Dennd1b, DENN domain-containing protein 1B, Mus musculus [Q3U1T9]

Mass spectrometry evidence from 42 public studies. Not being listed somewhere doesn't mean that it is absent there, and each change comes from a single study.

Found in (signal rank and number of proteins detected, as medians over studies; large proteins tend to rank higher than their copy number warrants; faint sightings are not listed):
• stomach; no. 1400 of 7700 (1 study)
• spinal cord macrophages; no. 2400 of 8400 (1 study)
• pancreas; no. 3200 of 7900 (1 study)
• induced regulatory T cells; no. 2400 of 3800 (1 study)
• MutuDC cells; no. 3200 of 6400 (1 study)
• mast cells; no. 3300 of 6600 (1 study)
• B cells; no. 3600 of 6800 (2 studies, 3300 to 3800)
• naive CD4+ T cells; no. 3000 of 4500 (1 study)
• natural killer cells; no. 3100 of 4600 (1 study)
• microglia; no. 4400 of 8500 (2 studies, 2600 to 6300)
• cytotoxic T cells; no. 3900 of 6600 (1 study)
• small intestine; no. 3500 of 5200 (1 study)
• CD8+ T cells; no. 4400 of 7700 (1 study)
• blood progenitor cells; no. 4600 of 8300 (1 study)
• bone marrow-derived macrophages; no. 4200 of 6300 (3 studies, 3700 to 5400)
• spleen; no. 4500 of 7200 (2 studies, 3700 to 5400)
• CD4+ T cells; no. 4900 of 7100 (1 study)
• striatum; no. 5100 of 7800 (1 study)
• T cells; no. 5100 of 7400 (1 study)
• BV-2 cells; no. 5600 of 8100 (1 study)

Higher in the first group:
• Compound 27 Elovl1 inhibitor (5 days) vs vehicle, in cytoplasmic fraction of bone marrow cells from INR leukemic mice co-cultured with bone marrow endothelial cells: 1.9-fold (n=3)
• Lrrc58 siRNA A vs scramble siRNA, in primary hepatocytes isolated from mouse liver, cultured: 1.5-fold (n=5)
• Pam3CSK4 priming then transfected Kdo2-lipid A vs untreated, in immortalized bone-marrow-derived macrophages from mice: quantified only in Primed + Kdo2 (n=3)
• NPLC0393 vs no NPLC0393, both with CCl4, in liver of male C57BL/6 mice: 2.1-fold (n=3)
• LPS (100 ng/ml, 24 h) vs untrained, in macrophages differentiated in culture from mouse Hoxb8 progenitors with M-CSF: 2.5-fold (n=4)
• 4 weeks vs 1 week of age, in spleen of C57BL/6J mice: 2-fold (n=10)

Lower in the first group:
• LPS + IL-4 stimulation vs naive, in primary B cells from mouse lymph nodes, activated in culture: 2.3-fold (n=3)
• activated vs naive, in primary B cells from mouse lymph nodes: 1.9-fold (n=3)
• anti-IgM (40 h) vs naive, in B cells purified from lymph nodes of adult C57BL/6 mice: 3.3-fold (n=3)
• anti-IgM + anti-CD40 (40 h) vs naive, in B cells purified from lymph nodes of adult C57BL/6 mice: 2.8-fold (n=3)
• anti-IgM + anti-CD40 + IL-4 (40 h) vs naive, in B cells purified from lymph nodes of adult C57BL/6 mice: 3.5-fold (n=3)
• anti-IgM + IL-4 (40 h) vs naive, in B cells purified from lymph nodes of adult C57BL/6 mice: 2.5-fold (n=3)
• CD3/CD28 stimulation for 48 h vs not stimulated, Foxk1 knockout, in CD8+ T cells from wild-type mice: quantified only in KO unstimulated (n=4)
• wild-type C. rodentium-attached cells (6 dpi) vs uninfected, in EpCAM+ colonic epithelial cells sorted from distal colon of C57BL/6 mice: 3-fold (n=3)
• CRM12 C. rodentium-attached cells (6 dpi) vs uninfected, in EpCAM+ colonic epithelial cells sorted from distal colon of C57BL/6 mice: 2.6-fold (n=3)
• CCl4 vs olive oil control, in liver of male C57BL/6 mice: 1.6-fold (n=3)
• Pkp2 conditional knockout vs control, in right ventricle of mice: 1.3-fold (n=5)

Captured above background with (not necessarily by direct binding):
• astrocyte TurboID pull-down vs tdTomato control pull-down, both PBS-injected, in streptavidin pull-downs of biotinylated proteins from cortex of adult mice with astrocyte-specific AAV expression: quantified only in TurboID PBS (n=3)
• astrocyte TurboID pull-down vs tdTomato control pull-down, both LPS-injected, in streptavidin pull-downs of biotinylated proteins from cortex of adult mice with astrocyte-specific AAV expression: quantified only in TurboID LPS (n=3)

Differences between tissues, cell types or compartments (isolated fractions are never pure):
• TIS vs parental cell lysate, in Mus musculus T-cell blasts: 16-fold higher (n=3)
• exosomes vs parental cell lysate, in Mus musculus T-cell blasts: 11-fold higher (n=3)

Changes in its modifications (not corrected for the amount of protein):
• S484 phosphorylation (Q3U1T9): TrkC D240A;D242A knock-in vs wild type, in cortex of 4-6 week-old mice: 1.5-fold higher (n=4)
• S516 phosphorylation (Q3U1T9): dexamethasone vs untreated, both insulin-stimulated, in mouse 3T3-L1 adipocytes differentiated in culture: 1.8-fold lower (n=4)
• S516 phosphorylation (Q3U1T9): TNF vs untreated, both insulin-stimulated, in mouse 3T3-L1 adipocytes differentiated in culture: 2.6-fold lower (n=4)
• S516 phosphorylation (Q3U1T9): EPO vs untreated, wild-type JAK2, in mouse Ba/F3 pro-B cells expressing JAK2: 1.9-fold lower (n=4)
• S516 phosphorylation (Q3U1T9): HBSS starvation (1 h) vs fed DMEM, in ULK1-re-expressing cells, in ULK1/ULK2 double knockout mouse embryonic fibroblasts: 2.1-fold higher (n=5)
• S517 phosphorylation (Q3U1T9): dexamethasone vs untreated, both insulin-stimulated, in mouse 3T3-L1 adipocytes differentiated in culture: 1.8-fold lower (n=4)
• S517 phosphorylation (Q3U1T9): TNF vs untreated, both insulin-stimulated, in mouse 3T3-L1 adipocytes differentiated in culture: 2.3-fold lower (n=4)
• S517 phosphorylation (Q3U1T9): JAK2 V617F vs wild-type JAK2, both untreated, in mouse Ba/F3 pro-B cells expressing JAK2: 1.6-fold lower (n=4)
• S517 phosphorylation (Q3U1T9): EPO vs untreated, wild-type JAK2, in mouse Ba/F3 pro-B cells expressing JAK2: 1.8-fold lower (n=4)
• S517 phosphorylation (Q3U1T9): Ybx1 shRNA knockdown vs non-targeting shRNA, in mouse Ba/F3 pro-B cells expressing JAK2 V617F: 2-fold higher (n=4)
• S557 phosphorylation (Q3U1T9): Ybx1 shRNA knockdown vs non-targeting shRNA, in mouse Ba/F3 pro-B cells expressing JAK2 V617F: 2.7-fold higher (n=4)
• S560 phosphorylation (Q3U1T9): MEK inhibitor vs DMSO, in mouse Ba/F3 pro-B cells expressing JAK2 V617F: quantified only in DMSO (n=4)
• S560 phosphorylation (Q3U1T9): Ybx1 shRNA knockdown vs non-targeting shRNA, in mouse Ba/F3 pro-B cells expressing JAK2 V617F: 3.1-fold higher (n=4)
• S561 phosphorylation (Q3U1T9): Ybx1 shRNA knockdown vs non-targeting shRNA, in mouse Ba/F3 pro-B cells expressing JAK2 V617F: 1.6-fold higher (n=4)
• S571 phosphorylation (Q3U1T9): JAK2 V617F vs wild-type JAK2, both untreated, in mouse Ba/F3 pro-B cells expressing JAK2: 2.5-fold lower (n=4)
• S571 phosphorylation (Q3U1T9): EPO vs untreated, wild-type JAK2, in mouse Ba/F3 pro-B cells expressing JAK2: 3.1-fold lower (n=4)
• S571 phosphorylation (Q3U1T9): ruxolitinib and EPO vs EPO alone, wild-type JAK2, in mouse Ba/F3 pro-B cells expressing JAK2: 2.2-fold higher (n=4)
• S571 phosphorylation (Q3U1T9): Fgfr2 lacking exon 18 vs full-length Fgfr2, in mouse NMuMG mammary epithelial cells stably expressing the indicated construct: quantified only in Fgfr2-FL (n=4)
• S577 phosphorylation (Q3U1T9): ruxolitinib and EPO vs EPO alone, wild-type JAK2, in mouse Ba/F3 pro-B cells expressing JAK2: 1.8-fold higher (n=4)
• S626 phosphorylation (Q3U1T9): 32 °C vs 37 °C, both in 350 mOsm/l medium, in quiescent primary lung fibroblasts from mice, grown to confluence in culture: 1.7-fold lower (n=2)
• S632 phosphorylation (Q3U1T9): Ybx1 shRNA knockdown vs non-targeting shRNA, in mouse Ba/F3 pro-B cells expressing JAK2 V617F: quantified only in Ybx1 knockdown (n=4)
• S633 phosphorylation (Q3U1T9): insulin stimulation vs no insulin, both untreated, in 3T3-L1 adipocytes differentiated in culture from fibroblasts: 3.7-fold higher (n=4)
• S633 phosphorylation (Q3U1T9): insulin (100 nM, 10 min) vs no insulin, in control cells, in mouse 3T3-L1 adipocytes differentiated in culture: 6.5-fold higher (n=6)
• S633 phosphorylation (Q3U1T9): insulin (100 nM, 10 min) vs no insulin, in dexamethasone-treated cells, in mouse 3T3-L1 adipocytes differentiated in culture: 3.3-fold higher (n=4)
• S633 phosphorylation (Q3U1T9): insulin (100 nM, 10 min) vs no insulin, in TNF-treated cells, in mouse 3T3-L1 adipocytes differentiated in culture: 5-fold higher (n=4)
• S633 phosphorylation (Q3U1T9): insulin (100 nM, 10 min) vs no insulin, in MPQ-treated cells, in mouse 3T3-L1 adipocytes differentiated in culture: 7.2-fold higher (n=4); this study has 3 more such comparisons
• S633 phosphorylation (Q3U1T9): Ybx1 shRNA knockdown vs non-targeting shRNA, in mouse Ba/F3 pro-B cells expressing JAK2 V617F: 2.1-fold higher (n=4)
• S633 phosphorylation (Q3U1T9): quizartinib (24 h) vs untreated, in mouse Ba/F3 cells expressing FLT3-ITD with the insertion in the juxtamembrane domain: 1.7-fold lower (n=4)
• T558 phosphorylation (Q3U1T9): MEK inhibitor vs DMSO, in mouse Ba/F3 pro-B cells expressing JAK2 V617F: quantified only in DMSO (n=4)
• T558 phosphorylation (Q3U1T9): Ybx1 shRNA knockdown vs non-targeting shRNA, in mouse Ba/F3 pro-B cells expressing JAK2 V617F: 2.4-fold higher (n=4)